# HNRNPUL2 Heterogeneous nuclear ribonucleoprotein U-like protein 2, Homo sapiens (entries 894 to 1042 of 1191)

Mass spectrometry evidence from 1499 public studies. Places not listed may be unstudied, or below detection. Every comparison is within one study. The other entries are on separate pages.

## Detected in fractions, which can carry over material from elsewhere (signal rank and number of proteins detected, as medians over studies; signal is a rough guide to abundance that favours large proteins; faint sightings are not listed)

- MM.1S cells, cell surface	#300 of 2900 (1 study)
- A549 cells, nucleus	#220 of 1500 (1 study)
- metastatic melanoma tissue, extracellular vesicles	#440 of 6000 (1 study)
- pancreatic cancer cell lines, culture medium	#370 of 4100 (1 study)
- colorectal cancer cell lines, culture medium	#380 of 4100 (1 study)
- fetal cortex cerebroids, cellular CHAPS-soluble fraction	#310 of 2700 (1 study)
- RS4;11 cells, cell surface	#310 of 2600 (1 study)
- Jurkat cells, nucleus	#280 of 1900 (1 study)
- MDA-MB-468 cells, culture medium	#310 of 2400 (1 study)
- dermal fibroblasts, extracellular matrix	#240 of 1400 (1 study)
- OMM2.5 cells, extracellular vesicles	#270 of 1600 (1 study)
- HEK293 cells, Sarkosyl-soluble fraction	#390 of 3300 (1 study)
- MEG-01 cells, secretome	#330 of 2300 (1 study)
- PC-3 cells, membranes	#470 of 4600 (1 study)
- monocyte-derived macrophages, cell surface	#210 of 890 (1 study)
- fetal cortex cerebroids, insoluble extracellular matrix fraction	#350 of 2500 (1 study)
- HCT116 cells, nucleus	#420 of 3500 (3 studies, 74 to 430)
- lung cancer cell lines, culture medium	#470 of 4100 (1 study)
- cancer-associated fibroblasts, culture medium	#470 of 4100 (1 study)
- KG-1a cells, SMA-resistant membranes	#380 of 2700 (1 study)
- EBV B lymphoblastoid cells, cell surface	#390 of 2700 (1 study)
- HL-60 cells, nucleus	#300 of 1600 (2 studies, 80 to 530)
- PLB-985 cells, extracellular vesicles	#290 of 1400 (1 study)
- pancreatic cancer cell lines, cell surface	#470 of 3600 (1 study)
- MCF7 cells, nucleus	#250 of 980 (1 study)
- AMO-1 cells, cell surface	#460 of 3300 (3 studies, 300 to 950)
- retina, lysis buffer extract	#540 of 4400 (1 study)
- trophectoderm stem cells, cell surface	#260 of 1000 (1 study)
- vascular smooth muscle cells, extracellular vesicles	#520 of 3900 (1 study)
- HEK293 cells, nucleus	#300 of 1200 (1 study)
- breast cancer bone metastatic cells, Dact1 condensates	#280 of 1100 (1 study)
- PC-3 cells, extracellular vesicles	#520 of 3600 (1 study)
- BEL-1 cells, cell surface	#410 of 2300 (1 study)
- RPE1 cells, DNA-protein cross-links	#400 of 2200 (1 study)
- glioblastoma cells, mitochondria-associated membranes	#750 of 7500 (1 study)
- SiHa cells, cytoplasm	#400 of 2200 (1 study)
- kidney organoids, cellular fraction	#560 of 4100 (1 study)
- HEK293 cells, nucleoplasm	#560 of 3700 (2 studies, 180 to 930)
- SEM cells, cell surface	#450 of 2400 (1 study)
- C-33 A cells, cytoplasm	#440 of 2300 (1 study)
- REH cells, cell surface	#440 of 2300 (1 study)
- HBEC34-KT cells, culture medium	#680 of 5000 (1 study)
- H1299 cells, nuclear inclusions	#560 of 3300 (1 study)
- HEK293 cells, exported nanoparticle-condensate complexes	#500 of 2500 (1 study)
- U2OS cells, nucleus	#480 of 2300 (2 studies, 270 to 690)
- brain microvascular endothelial cells, extracellular vesicles	#550 of 2900 (1 study)
- engineered vascular tissue, soluble extract	#930 of 8100 (1 study)
- Huh7 cells, cytoplasm	#780 of 5700 (1 study)
- retina, RIPA buffer extract	#710 of 4600 (1 study)
- MIA PaCa-2 cells, membranes	#510 of 2300 (1 study)
- KOPN-8 cells, cell surface	#500 of 2100 (1 study)
- 16HBE14o- cells, microvesicles	#670 of 3800 (1 study)
- RPMI 8226 cells, cell surface	#590 of 2900 (2 studies, 510 to 670)
- angular gyrus, Sarkosyl-soluble fraction	#710 of 4000 (1 study)
- bronchial epithelial cells, mucus	#710 of 4000 (1 study)
- LS1034 cells, culture medium	#860 of 5700 (1 study)
- nasal epithelial cells, mucus	#750 of 4000 (1 study)
- virions (Zaire ebolavirus with Homo sapiens)	#700 of 3300 (1 study)
- NCCIT cells, membranes	#720 of 3400 (1 study)
- BEAS-2B cells, nucleus	#760 of 3600 (1 study)
- MCF-7 cells, extracellular vesicles	#590 of 2000 (2 studies, 580 to 600)
- HIPEC cells, extracellular vesicles (Homo sapiens with Human betaherpesvirus 5)	#620 of 2300 (1 study)
- COLO 205 cells, extracellular vesicles	#610 of 2100 (1 study)
- BLaER1 cells, chromatin	#920 of 4800 (1 study)
- iPSC-derived cardiac fibroblast matrix, decellularized extracellular matrix	#1000 of 5700 (1 study)
- MIA PaCa-2 cells, culture medium	#680 of 2600 (1 study)
- L363 cells, cell surface	#730 of 3000 (1 study)
- iPSC-derived astrocytes, extracellular vesicles (Homo sapiens with JC polyomavirus)	#810 of 3600 (1 study)
- ARH-77 cells, cell surface	#690 of 2500 (1 study)
- pancreatic ductal adenocarcinoma cells, secretome	#770 of 3100 (1 study)
- TOM-1 cells, cell surface	#670 of 2300 (1 study)
- BV-173 cells, cell surface	#700 of 2500 (1 study)
- SUP-B15 cells, cell surface	#690 of 2300 (1 study)
- BxPC-3 cells, culture medium	#720 of 2600 (1 study)
- MDS-L cells, nucleus	#710 of 2400 (1 study)
- iPSC-derived motor neurons, synaptosomes	#840 of 3300 (1 study)
- PNT2 cells, membranes	#810 of 3000 (1 study)
- fibroblasts, organelles	#1200 of 6700 (1 study)
- LNCaP cells, extracellular vesicles	#950 of 3800 (1 study)
- foreskin fibroblasts, cytoplasm	#1200 of 5900 (1 study)
- SW480 cells, culture medium	#1200 of 5100 (1 study)
- liver, low-speed pellet	#1000 of 3600 (1 study)
- LAPC-4 cells, extracellular vesicles	#1300 of 5600 (1 study)
- fibroblasts, organelles (Homo sapiens with Murine respirovirus)	#1500 of 6700 (1 study)
- fibroblasts, cytosol	#1500 of 6100 (1 study)
- fibroblasts, cytosol (Homo sapiens with Murine respirovirus)	#1500 of 5900 (1 study)
- HEK293F cells, cytoplasm	#1700 of 5700 (1 study)
- HEK293T cells, microsomes	#1800 of 6400 (1 study)

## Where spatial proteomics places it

- nucleus	U2OS cells, NCI-H1975 cells, NCI-H2009 cells, NCI-H727 cells, MRC-5 cells, liver, HEK293 cells, SGBS adipocytes, SGBS preadipocytes, THP-1 cells, iNeurons, HCT116 cells, CFBE41o- cells

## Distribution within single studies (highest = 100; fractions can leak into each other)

- SUM185PE cells 100, MDA-MB-468 cells 86, MDA-MB-453 cells 78, HCC2157 cells 65, down to HCC1599 cells 57
- SQ20B cells 100, JSQ-3 cells 88, SCC61 cells 21
- cortical neurons 100, neural progenitor cells 77, induced pluripotent stem cells 24
- foreskin fibroblasts 100, embryoid bodies 76, induced pluripotent stem cells 57
- HT-29 cells 100, RKO cells 45, induced pluripotent stem cells 34
- RS4;11 cells cell surface 100, EBV B lymphoblastoid cells cell surface 82, REH cells cell surface 64, SEM cells cell surface 59, down to BV-173 cells cell surface 26
- ME-1 cells 100, SET-2 cells 85, MV4-11 cells 82, RS4;11 cells 81, down to THP-1 cells 30
- RPMI-7951 cells 100, SK-MEL-1 cells 84, A375 cells 83, SK-MEL-3 cells 61, down to SH-4 cells 35
- AsPC-1 cells 100, PL45 cells 44, MIA PaCa-2 cells 44, Hs 766T cells 41
- stromal vascular fraction 100, white adipose tissue 46, adipocytes 32
- Hep3B cells 100, SNU-182 cells 79, HLE cells 71, HLF cells 66, down to HuH-6 cells 25
- NCI-H1975 cells 100, MCF7 cells 100, SK-MEL-147 cells 91, A431 cells 75, down to Jurkat cells 50
- PANC-1 cells 100, SW1990 cells 48, AsPC-1 cells 40, Panc 10.05 cells 27, down to MIA PaCa-2 cells 26
- Hep3B cells 100, SNU-182 cells 79, HLE cells 70, HLF cells 66, down to Huh-6 cells 25
- GIN31 cells 100, GIN28 cells 84, astrocytes 75, GIN8 cells 47
- SK-OV-3 cells 100, CaOV3 cells 99, KURAMOCHI cells 96, OVSAHO cells 85, down to JHOC-5 cells 35
- fractions of neural stem cells: nucleus 100, whole 21, cytosol 15
- MOLM-16 cells 100, NOMO-1 cells 64, K562 cells 49
- fractions of HEK293T cells: microsomes 100, REEP5-positive ER membrane vesicles 61, whole 50
- fractions of HEK293T cells: SEC61b-positive ER membrane vesicles 100, microsomes 43, whole 17
- fractions of MDA-MB-231 cells: small extracellular vesicles 100, large extracellular vesicles 45, blebbisomes 24, motile vesicles 13

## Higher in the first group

- concentrated conditioned medium of human bone marrow-derived multipotent stromal cells cultured in serum-free medium | CHIR99021 vs untreated | 1.6-fold (n=4)
- human cerebral organoids derived from stem cells | day 25 vs day 0 of differentiation | 1.6-fold (n=4)
- 10-week cortical organoids differentiated from human induced pluripotent stem cells vs human induced pluripotent stem cells (UCLiOO017-A-1 line) | cortical organoids (IDMA medium) vs undifferentiated iPSCs | 1.9-fold (n=3)
- 10-week cortical organoids differentiated from human induced pluripotent stem cells vs human induced pluripotent stem cells (UCLiOO017-A-1 line) | cortical organoids (BrainPhys medium) vs undifferentiated iPSCs | 2.5-fold (n=3)
- human cultured cells | cysteine vs untreated | 1.7-fold (n=3)
- human neural stem cells differentiated in culture for 14 days vs human neural stem cells in culture | 14 days of differentiation (PBS) vs undifferentiated | 1.8-fold (n=3)
- embryoid bodies differentiated from human hi12 iPSCs vs human hi12 induced pluripotent stem cells | embryoid bodies vs iPSCs | 1.3-fold (n=3)
- embryoid bodies differentiated from human H9 embryonic stem cells vs human H9 embryonic stem cells | embryoid body differentiation vs undifferentiated stem cells | 1.4-fold (n=3)
- embryoid bodies differentiated from human HS980 embryonic stem cells vs human HS980 embryonic stem cells | embryoid body differentiation vs undifferentiated stem cells | 1.4-fold (n=3)
- culture medium of human HaCaT keratinocytes | V8 protease (24 h) vs vehicle control | 1.9-fold (n=5)
- human HCT116 cells with auxin-inducible degron-tagged UPF1 | auxin-induced UPF1 depletion (18 h) vs DMSO | 2.2-fold (n=5)
- human HEK293 cells | MRPS27 knockout vs wild type | 1.9-fold (n=4)
- human HEK293 cells | MRPS31 knockout vs wild type | 2.8-fold (n=4)
- human HEK293 Flp-In T-REx cells | ATP5MG-tFT expression vs no fusion protein | quantified only in ATP5MG-tFT (n=4)
- polysomes isolated from human Huh7 cells | poliovirus (3 h) vs mock | 7.6-fold (n=3)
- polysomes isolated from human Huh7 cells | poliovirus (4 h) vs mock | 56-fold (n=3)
- human imBMEP-A immortalized bone marrow erythroid progenitor cells | day 7 vs day 0 of differentiation | 2.1-fold (n=8)
- induced hepatocytes differentiated from human iPSCs in culture vs human induced pluripotent stem cells | induced hepatocytes vs iPSCs, both control | 2.5-fold (n=5)
- human hiPSC-derived Ngn2-induced neurons vs human hiPSCs | Ngn2-induced neurons (18 days) vs hiPSCs | 1.5-fold (n=2)
- H9 human embryonic stem cells differentiating into induced neurons by NGN2 induction | day 4 vs day 0 of neuronal differentiation | 1.5-fold (n=2)
- H9 human embryonic stem cells differentiating into induced neurons by NGN2 induction | day 6 vs day 0 of neuronal differentiation | 1.7-fold (n=2)
- H9 human embryonic stem cells differentiating into induced neurons by NGN2 induction | day 8 vs day 0 of neuronal differentiation | 2-fold (n=2)
- H9 human embryonic stem cells differentiating into induced neurons by NGN2 induction | day 10 vs day 0 of neuronal differentiation | 2.2-fold (n=2)
- H9 human embryonic stem cells differentiating into induced neurons by NGN2 induction | day 12 vs day 0 of neuronal differentiation | 2.2-fold (n=2)
- human iPSC-derived NGN2-induced glial-free excitatory neurons (igNeurons) differentiated from iPSCs | 9 days of differentiation vs undifferentiated iPSCs | 4.6-fold (n=3)
- human iPSC-derived NGN2-induced glial-free excitatory neurons (igNeurons) differentiated from iPSCs | day 40 neurons vs undifferentiated iPSCs | 2.4-fold (n=3)
- human iPSC-derived cells carrying doxycycline-inducible NGN2, cultured feeder-free | day 7 of neuronal induction vs undifferentiated iPSCs | 2.1-fold (n=3)
- human iPSC-derived cells carrying doxycycline-inducible NGN2, cultured feeder-free | day 14 of neuronal induction vs undifferentiated iPSCs | 2.2-fold (n=3)
- small extracellular vesicles from the supernatant of human iPSC-derived astrocytes | JC polyomavirus infection (day 14) vs mock infection | 4.4-fold (n=4)
- small extracellular vesicles from the supernatant of human iPSC-derived astrocytes | JC polyomavirus infection (day 21) vs mock infection | 6.4-fold (n=4)
- small extracellular vesicles from the supernatant of human iPSC-derived astrocytes | JC polyomavirus infection (day 28) vs mock infection | 11-fold (n=4)
- human induced pluripotent stem cells differentiated into keratinocytes in culture | day 17 of differentiation vs day 0 | 1.9-fold (n=5)
- human KOLF2.1J iPSCs differentiated into neurons in culture | day 3 of neuronal differentiation vs undifferentiated iPSCs | 2.2-fold (n=5)
- human KOLF2.1J iPSCs differentiated into neurons in culture | day 7 of neuronal differentiation vs undifferentiated iPSCs | 2.5-fold (n=5)
- human KOLF2.1J iPSCs differentiated into neurons in culture | day 10 of neuronal differentiation vs undifferentiated iPSCs | 2.1-fold (n=5)
- human KOLF2.1J iPSCs differentiated into neurons in culture | day 14 of neuronal differentiation vs undifferentiated iPSCs | 2.1-fold (n=5); this study has 2 more such comparisons
- human NGN3-inducible iPSC-derived neurons (NGN3m line) differentiated in culture | day 3 vs day 0 of doxycycline-induced NGN3 differentiation | 2.1-fold (n=3)
- human NGN3-inducible iPSC-derived neurons (NGN3m line) differentiated in culture | day 5 vs day 0 of doxycycline-induced NGN3 differentiation | 3.6-fold (n=3)
- human NGN3-inducible iPSC-derived neurons (NGN3m line) differentiated in culture | day 5 vs day 3 of doxycycline-induced NGN3 differentiation | 1.7-fold (n=3)